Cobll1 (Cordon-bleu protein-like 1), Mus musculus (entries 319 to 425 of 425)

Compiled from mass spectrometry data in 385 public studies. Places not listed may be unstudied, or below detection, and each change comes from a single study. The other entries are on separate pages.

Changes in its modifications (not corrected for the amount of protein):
* S384 phosphorylation (Q3UMF0): mouse NMuMG mammary epithelial cells stably expressing the indicated construct | Fgfr2 lacking exon 18 overexpression vs GFP | 1.8-fold lower (n=4)
* S384 phosphorylation (Q3UMF0): mouse NMuMG mammary epithelial cells stably expressing the indicated construct | Fgfr2 lacking exon 18 vs full-length Fgfr2 | 1.6-fold lower (n=4)
* S384 phosphorylation (Q3UMF0): mouse NMuMG mammary epithelial cells stably expressing the indicated construct | Fgfr2 lacking exon 18 fused to Bicc1 vs full-length Fgfr2 fused to Bicc1 | 1.7-fold lower (n=3)
* S391 phosphorylation (Q3UMF0): mouse 3T3-L1 adipocytes differentiated in culture | insulin (100 nM, 10 min) vs no insulin, in dexamethasone-treated cells | 3.7-fold higher (n=4)
* S391 phosphorylation (Q3UMF0): mouse 3T3-L1 adipocytes differentiated in culture | dexamethasone vs untreated, both unstimulated | 3.3-fold higher (n=4)
* S395 phosphorylation (Q3UMF0): mouse NMuMG mammary epithelial cells stably expressing the indicated construct | full-length Fgfr2 overexpression vs GFP | 2-fold lower (n=4)
* S396 phosphorylation (Q3UMF0): mouse NIH3T3 cell clones stably expressing human Erk1 | day 3 vs day 1 after plating, Erk1 R84H | 6-fold lower (n=3)
* S396 phosphorylation (Q3UMF0): mouse NMuMG mammary epithelial cells stably expressing the indicated construct | Fgfr2 lacking exon 18 overexpression vs GFP | 1.8-fold lower (n=4)
* S396 phosphorylation (Q3UMF0): mouse NMuMG mammary epithelial cells stably expressing the indicated construct | Fgfr2 lacking exon 18 fused to Bicc1 vs full-length Fgfr2 fused to Bicc1 | 1.8-fold lower (n=3)
* S516 phosphorylation (Q3UMF0): mouse 3T3-L1 adipocytes differentiated in culture | dexamethasone vs untreated, both insulin-stimulated | 3-fold higher (n=4)
* S516 phosphorylation (Q3UMF0): mouse 3T3-L1 adipocytes differentiated in culture | dexamethasone vs untreated, both unstimulated | 4-fold higher (n=4)
* S521 phosphorylation (Q3UMF0): 3T3-L1 adipocytes differentiated in culture from fibroblasts | BCNU and auranofin (2 h) vs untreated, both stimulated with insulin | 1.9-fold higher (n=4)
* S521 phosphorylation (Q3UMF0): 3T3-L1 adipocytes differentiated in culture from fibroblasts | insulin stimulation vs no insulin, both untreated | 2.6-fold higher (n=4)
* S521 phosphorylation (Q3UMF0): mouse 3T3-L1 adipocytes differentiated in culture | insulin (100 nM, 10 min) vs no insulin, in control cells | 3.6-fold higher (n=6)
* S521 phosphorylation (Q3UMF0): mouse 3T3-L1 adipocytes differentiated in culture | insulin (100 nM, 10 min) vs no insulin, in dexamethasone-treated cells | 4.7-fold higher (n=4)
* S521 phosphorylation (Q3UMF0): mouse 3T3-L1 adipocytes differentiated in culture | insulin (100 nM, 10 min) vs no insulin, in TNF-treated cells | 2.8-fold higher (n=4)
* S521 phosphorylation (Q3UMF0): mouse 3T3-L1 adipocytes differentiated in culture | insulin (100 nM, 10 min) vs no insulin, in MPQ-treated cells | 3.4-fold higher (n=4); this study has 4 more such comparisons
* S546 phosphorylation (Q3UMF0): mouse 3T3-L1 adipocytes differentiated in culture | dexamethasone vs untreated, both insulin-stimulated | 1.6-fold higher (n=4)
* S546 phosphorylation (Q3UMF0): mouse 3T3-L1 adipocytes differentiated in culture | dexamethasone vs untreated, both unstimulated | 1.6-fold higher (n=4)
* S546 phosphorylation (Q3UMF0): mouse embryonic stem cells (E14TG2a) differentiated towards epiblast-like cells | 72 h of epiblast-like cell induction vs untreated | 3.3-fold higher (n=4)
* S546 phosphorylation (Q3UMF0): liver of mice | long-acting glucagon analogue vs vehicle, chow diet | 2-fold higher (n=4)
* S546 phosphorylation (Q3UMF0): quiescent primary lung fibroblasts from mice, grown to confluence in culture | 450 mOsm/l medium vs 350 mOsm/l control, both at 37 °C | 1.6-fold higher (n=2)
* S546 phosphorylation (Q3UMF0): mouse NMuMG mammary epithelial cells stably expressing the indicated construct | Fgfr2 lacking exon 18 overexpression vs GFP | 1.9-fold lower (n=4)
* S546 phosphorylation (Q3UMF0): mouse NMuMG mammary epithelial cells stably expressing the indicated construct | Fgfr2 lacking exon 18 vs full-length Fgfr2 | 1.7-fold lower (n=4)
* S546 phosphorylation (Q3UMF0): mouse NMuMG mammary epithelial cells stably expressing the indicated construct | Fgfr2 lacking exon 18 fused to Bicc1 vs full-length Fgfr2 fused to Bicc1 | 1.5-fold lower (n=3)
* S551 phosphorylation (Q3UMF0): mouse 3T3-L1 adipocytes differentiated in culture | chronic insulin vs untreated, both insulin-stimulated | 2.1-fold higher (n=4)
* S551 phosphorylation (Q3UMF0): mouse 3T3-L1 adipocytes differentiated in culture | dexamethasone vs untreated, both unstimulated | 1.7-fold higher (n=4)
* S551 phosphorylation (Q3UMF0): mouse 3T3-L1 adipocytes differentiated in culture | TNF vs untreated, both unstimulated | 1.6-fold higher (n=4)
* S551 phosphorylation (Q3UMF0): mouse embryonic stem cells (E14TG2a) differentiated towards epiblast-like cells | 72 h of epiblast-like cell induction vs untreated | 3.6-fold higher (n=4)
* S551 phosphorylation (Q3UMF0): quiescent primary lung fibroblasts from mice, grown to confluence in culture | 450 mOsm/l medium vs 350 mOsm/l control, both at 37 °C | 1.5-fold higher (n=2)
* S551 phosphorylation (Q3UMF0): quiescent primary lung fibroblasts from mice, grown to confluence in culture | 32 °C vs 37 °C, both in 350 mOsm/l medium | 1.3-fold higher (n=2)
* S551 phosphorylation (Q3UMF0): mouse NMuMG mammary epithelial cells stably expressing the indicated construct | Fgfr2 lacking exon 18 overexpression vs GFP | 1.7-fold lower (n=4)
* S551 phosphorylation (Q3UMF0): mouse NMuMG mammary epithelial cells stably expressing the indicated construct | Fgfr2 lacking exon 18 vs full-length Fgfr2 | 1.6-fold lower (n=4)
* S584 phosphorylation (Q3UMF0): liver of mice | long-acting glucagon analogue vs vehicle, chow diet | 1.8-fold higher (n=4)
* S647 phosphorylation (Q3UMF0): mouse NIH3T3 cell clones stably expressing human Erk1 | day 3 vs day 1 after plating, wild-type Erk1 | 2.7-fold lower (n=3)
* S666 phosphorylation (Q3UMF0): mouse 3T3-L1 adipocytes differentiated in culture | insulin (100 nM, 10 min) vs no insulin, in dexamethasone-treated cells | 1.5-fold higher (n=4)
* S666 phosphorylation (Q3UMF0): quiescent primary lung fibroblasts from mice, grown to confluence in culture | 32 °C vs 37 °C, both in 350 mOsm/l medium | 1.4-fold higher (n=2)
* S770 phosphorylation (Q3UMF0): 3T3-L1 adipocytes differentiated in culture from fibroblasts | BCNU and auranofin (2 h) vs untreated, both without insulin | 3.9-fold higher (n=4)
* S770 phosphorylation (Q3UMF0): 3T3-L1 adipocytes differentiated in culture from fibroblasts | BCNU and auranofin (2 h) vs untreated, both stimulated with insulin | 1.7-fold higher (n=4)
* S770 phosphorylation (Q3UMF0): 3T3-L1 adipocytes differentiated in culture from fibroblasts | insulin stimulation vs no insulin, both untreated | 5.2-fold higher (n=4)
* S770 phosphorylation (Q3UMF0): mouse 3T3-L1 adipocytes differentiated in culture | insulin (100 nM, 10 min) vs no insulin, in control cells | 6.9-fold higher (n=6)
* S770 phosphorylation (Q3UMF0): mouse 3T3-L1 adipocytes differentiated in culture | insulin (100 nM, 10 min) vs no insulin, in dexamethasone-treated cells | 5.3-fold higher (n=4)
* S770 phosphorylation (Q3UMF0): mouse 3T3-L1 adipocytes differentiated in culture | insulin (100 nM, 10 min) vs no insulin, in TNF-treated cells | 3.3-fold higher (n=4)
* S770 phosphorylation (Q3UMF0): mouse 3T3-L1 adipocytes differentiated in culture | insulin (100 nM, 10 min) vs no insulin, in MPQ-treated cells | 7.8-fold higher (n=4); this study has 6 more such comparisons
* S770 phosphorylation (Q3UMF0): ULK1/ULK2 double knockout mouse embryonic fibroblasts | HBSS starvation (1 h) vs fed DMEM, in ULK1-re-expressing cells | 1.9-fold lower (n=5)
* S770 phosphorylation (Q3UMF0): quiescent primary lung fibroblasts from mice, grown to confluence in culture | 450 mOsm/l medium vs 350 mOsm/l control, both at 37 °C | 1.6-fold higher (n=2)
* S770 phosphorylation (Q3UMF0): mouse mammary tumour cells with a conditional p38a (Mapk14) allele, SILAC-labelled cultures, phosphopeptide-enriched | p38a deletion (4-hydroxytamoxifen) vs ethanol vehicle | 2.2-fold higher (n=7)
* S770 phosphorylation (Q3UMF0): mouse NMuMG mammary epithelial cells stably expressing the indicated construct | Fgfr2 lacking exon 18 overexpression vs GFP | 1.7-fold lower (n=4)
* S770 phosphorylation (Q3UMF0): mouse NMuMG mammary epithelial cells stably expressing the indicated construct | Fgfr2 lacking exon 18 fused to Bicc1 vs full-length Fgfr2 fused to Bicc1 | 1.5-fold lower (n=3)
* S794 phosphorylation (Q3UMF0): liver of mice | long-acting glucagon analogue vs vehicle, chow diet | 2.5-fold higher (n=4)
* S794 phosphorylation (Q3UMF0): quiescent primary lung fibroblasts from mice, grown to confluence in culture | 450 mOsm/l medium vs 350 mOsm/l control, both at 37 °C | 1.4-fold higher (n=2)
* S794 phosphorylation (Q3UMF0): mouse NIH3T3 cell clones stably expressing human Erk1 | day 3 vs day 1 after plating, Erk1 R84H | 11-fold lower (n=3)
* S896 phosphorylation (Q3UMF0): mouse 3T3-L1 adipocytes differentiated in culture | insulin (100 nM, 10 min) vs no insulin, in MPQ-treated cells | 1.7-fold higher (n=4)
* S896 phosphorylation (Q3UMF0): mouse 3T3-L1 adipocytes differentiated in culture | dexamethasone vs untreated, both insulin-stimulated | 3.6-fold higher (n=4)
* S896 phosphorylation (Q3UMF0): mouse 3T3-L1 adipocytes differentiated in culture | dexamethasone vs untreated, both unstimulated | 4-fold higher (n=4)
* S896 phosphorylation (Q3UMF0): mouse 3T3-L1 adipocytes differentiated in culture | antimycin A vs untreated, both unstimulated | 1.8-fold higher (n=4)
* S896 phosphorylation (Q3UMF0): quiescent primary lung fibroblasts from mice, grown to confluence in culture | 450 mOsm/l medium vs 350 mOsm/l control, both at 37 °C | 1.6-fold higher (n=2)
* S896 phosphorylation (Q3UMF0): mouse NIH3T3 cell clones stably expressing human Erk1 | day 3 vs day 1 after plating, Erk1 R84H | 3.2-fold lower (n=3)
* S896 phosphorylation (Q3UMF0): mouse NMuMG mammary epithelial cells stably expressing the indicated construct | Fgfr2 lacking exon 18 overexpression vs GFP | 2.2-fold lower (n=4)
* S897 phosphorylation (Q3UMF0): mouse 3T3-L1 adipocytes differentiated in culture | insulin (100 nM, 10 min) vs no insulin, in control cells | 1.5-fold higher (n=6)
* S897 phosphorylation (Q3UMF0): mouse 3T3-L1 adipocytes differentiated in culture | chronic insulin vs untreated, both insulin-stimulated | 1.6-fold higher (n=4)
* S897 phosphorylation (Q3UMF0): mouse 3T3-L1 adipocytes differentiated in culture | dexamethasone vs untreated, both insulin-stimulated | 2.3-fold higher (n=4)
* S897 phosphorylation (Q3UMF0): mouse 3T3-L1 adipocytes differentiated in culture | chronic insulin vs untreated, both unstimulated | 2.2-fold higher (n=4)
* S897 phosphorylation (Q3UMF0): mouse 3T3-L1 adipocytes differentiated in culture | dexamethasone vs untreated, both unstimulated | 3-fold higher (n=4)
* S897 phosphorylation (Q3UMF0): hearts of 15-week-old male FVB mice | ErbB2 knock-in with ERRα knockout vs wild type | 4.3-fold higher (n=5)
* S897 phosphorylation (Q3UMF0): liver of mice | AgRP neuron-activating transgene vs control genotype, both with intact Npy, 4 h stimulation | 1.8-fold higher (n=6)
* S897 phosphorylation (Q3UMF0): quiescent primary lung fibroblasts from mice, grown to confluence in culture | 450 mOsm/l medium vs 350 mOsm/l control, both at 37 °C | 1.7-fold higher (n=2)
* S897 phosphorylation (Q3UMF0): mouse mammary tumour cells with a conditional p38a (Mapk14) allele, SILAC-labelled cultures, phosphopeptide-enriched | p38a deletion (4-hydroxytamoxifen) vs ethanol vehicle | 2.4-fold higher (n=7)
* S897 phosphorylation (Q3UMF0): mouse NMuMG mammary epithelial cells stably expressing the indicated construct | Fgfr2 lacking exon 18 overexpression vs GFP | 1.6-fold lower (n=4)
* S993 phosphorylation (Q3UMF0): mouse 3T3-L1 adipocytes differentiated in culture | chronic insulin vs untreated, both insulin-stimulated | 2-fold higher (n=4)
* S993 phosphorylation (Q3UMF0): mouse 3T3-L1 adipocytes differentiated in culture | dexamethasone vs untreated, both insulin-stimulated | 2.4-fold higher (n=4)
* S993 phosphorylation (Q3UMF0): mouse 3T3-L1 adipocytes differentiated in culture | chronic insulin vs untreated, both unstimulated | 1.9-fold higher (n=4)
* S993 phosphorylation (Q3UMF0): mouse 3T3-L1 adipocytes differentiated in culture | dexamethasone vs untreated, both unstimulated | 2.9-fold higher (n=4)
* S993 phosphorylation (Q3UMF0): liver of mice | long-acting glucagon analogue vs vehicle, chow diet | 2.4-fold higher (n=4)
* S993 phosphorylation (Q3UMF0): quiescent primary lung fibroblasts from mice, grown to confluence in culture | 450 mOsm/l medium vs 350 mOsm/l control, both at 37 °C | 1.5-fold higher (n=2)
* S993 phosphorylation (Q3UMF0): mouse mammary tumour cells with a conditional p38a (Mapk14) allele, SILAC-labelled cultures, phosphopeptide-enriched | p38a deletion (4-hydroxytamoxifen) vs ethanol vehicle | 1.9-fold higher (n=7)
* S993 phosphorylation (Q3UMF0): mouse NMuMG mammary epithelial cells stably expressing the indicated construct | Fgfr2 lacking exon 18 overexpression vs GFP | 1.8-fold lower (n=4)
* T1027 phosphorylation (Q3UMF0): quiescent primary lung fibroblasts from mice, grown to confluence in culture | 32 °C vs 37 °C, both in 350 mOsm/l medium | 1.6-fold higher (n=2)
* T1054 phosphorylation (Q3UMF0): mouse 3T3-L1 adipocytes differentiated in culture | dexamethasone vs untreated, both insulin-stimulated | 2.4-fold higher (n=4)
* T1054 phosphorylation (Q3UMF0): mouse 3T3-L1 adipocytes differentiated in culture | dexamethasone vs untreated, both unstimulated | 3-fold higher (n=4)
* T183 phosphorylation (Q3UMF0): mouse NIH3T3 cell clones stably expressing human Erk1 | day 3 vs day 1 after plating, Erk1 R84H | 5.6-fold lower (n=3)
* T183 phosphorylation (Q3UMF0): mouse NMuMG mammary epithelial cells stably expressing the indicated construct | Fgfr2 lacking exon 18 overexpression vs GFP | 1.5-fold lower (n=4)
* T298 phosphorylation (Q3UMF0): mouse 3T3-L1 adipocytes differentiated in culture | LY2090314 (100 nM, 20 min) vs DMSO | 5.4-fold lower (n=4)
* T298 phosphorylation (Q3UMF0): ULK1/ULK2 double knockout mouse embryonic fibroblasts | HBSS starvation (1 h) vs fed DMEM, in ULK1-re-expressing cells | 1.5-fold higher (n=5)
* T298 phosphorylation (Q3UMF0): hearts of 15-week-old male FVB mice | ErbB2 knock-in with ERRα knockout vs wild type | 2.3-fold higher (n=5)
* T304 phosphorylation (Q3UMF0): 3T3-L1 adipocytes differentiated in culture from fibroblasts | insulin stimulation vs no insulin, both untreated | 2.1-fold lower (n=4)
* T304 phosphorylation (Q3UMF0): mouse 3T3-L1 adipocytes differentiated in culture | LY2090314 (100 nM, 20 min) vs DMSO | 7.3-fold lower (n=4)
* T304 phosphorylation (Q3UMF0): hearts of 15-week-old male FVB mice | ERRα knockout vs wild type | 2.9-fold higher (n=5)
* T304 phosphorylation (Q3UMF0): hearts of 15-week-old male FVB mice | ErbB2 knock-in with ERRα knockout vs wild type | 2.8-fold higher (n=5)
* T304 phosphorylation (Q3UMF0): liver of adult male fasted mice with inducible hepatocyte-specific Lkb1 deletion or Cre-negative Lkb1 flox littermate controls | hepatocyte Lkb1 knockout vs wild type, fasted | 4.5-fold higher (n=4)
* T304 phosphorylation (Q3UMF0): mouse NMuMG mammary epithelial cells stably expressing the indicated construct | Fgfr2 lacking exon 18 overexpression vs GFP | 1.7-fold lower (n=4)
* T304 phosphorylation (Q3UMF0): mouse NMuMG mammary epithelial cells stably expressing the indicated construct | Fgfr2 lacking exon 18 vs full-length Fgfr2 | 1.9-fold lower (n=4)
* T319 phosphorylation (Q3UMF0): mouse NIH3T3 cell clones stably expressing human Erk1 | day 3 vs day 1 after plating, Erk1 R84H | 4.4-fold lower (n=3)
* T319 phosphorylation (Q3UMF0): mouse NIH3T3 cell clones stably expressing human Erk1 | BVD-523 vs no inhibitor, Erk1 R84S, day 3 | 3.2-fold lower (n=3)
* T328 phosphorylation (Q3UMF0): 3T3-L1 adipocytes differentiated in culture from fibroblasts | insulin stimulation vs no insulin, both untreated | 2-fold lower (n=4)
* T328 phosphorylation (Q3UMF0): liver of adult male fasted mice with inducible hepatocyte-specific Lkb1 deletion or Cre-negative Lkb1 flox littermate controls | hepatocyte Lkb1 knockout vs wild type, fasted | 2.7-fold higher (n=4)
* T328 phosphorylation (Q3UMF0): mouse NMuMG mammary epithelial cells stably expressing the indicated construct | Fgfr2 lacking exon 18 overexpression vs GFP | 1.9-fold lower (n=4)
* T328 phosphorylation (Q3UMF0): mouse NMuMG mammary epithelial cells stably expressing the indicated construct | Fgfr2 lacking exon 18 vs full-length Fgfr2 | 1.8-fold lower (n=4)
* T328 phosphorylation (Q3UMF0): mouse NMuMG mammary epithelial cells stably expressing the indicated construct | Fgfr2 lacking exon 18 fused to Bicc1 vs full-length Fgfr2 fused to Bicc1 | 1.6-fold lower (n=3)
* T390 phosphorylation (Q3UMF0): mouse 3T3-L1 adipocytes differentiated in culture | insulin (100 nM, 10 min) vs no insulin, in dexamethasone-treated cells | 4.5-fold higher (n=4)
* T390 phosphorylation (Q3UMF0): mouse 3T3-L1 adipocytes differentiated in culture | dexamethasone vs untreated, both unstimulated | 2.5-fold higher (n=4)
* T394 phosphorylation (Q3UMF0): mouse 3T3-L1 adipocytes differentiated in culture | dexamethasone vs untreated, both unstimulated | 4.3-fold higher (n=4)
* T894 phosphorylation (Q3UMF0): quiescent primary lung fibroblasts from mice, grown to confluence in culture | 450 mOsm/l medium vs 350 mOsm/l control, both at 37 °C | 1.7-fold higher (n=2)
* Y570 phosphorylation (Q3UMF0): mouse NMuMG mammary epithelial cells stably expressing the indicated construct | Fgfr2 lacking exon 18 overexpression vs GFP | quantified only in Fgfr2-dE18 (n=4)
* Y570 phosphorylation (Q3UMF0): mouse NMuMG mammary epithelial cells stably expressing the indicated construct | Fgfr2 lacking exon 18 vs full-length Fgfr2 | 1.6-fold higher (n=4)
* Y817 phosphotyrosine (Q3UMF0): mouse NMuMG mammary epithelial cells stably expressing the indicated construct | Fgfr2 lacking exon 18 vs full-length Fgfr2 | 3.4-fold lower (n=3)
* Y961 phosphotyrosine (Q3UMF0): mouse NMuMG mammary epithelial cells stably expressing the indicated construct | Fgfr2 lacking exon 18 vs full-length Fgfr2 | 3.3-fold lower (n=3)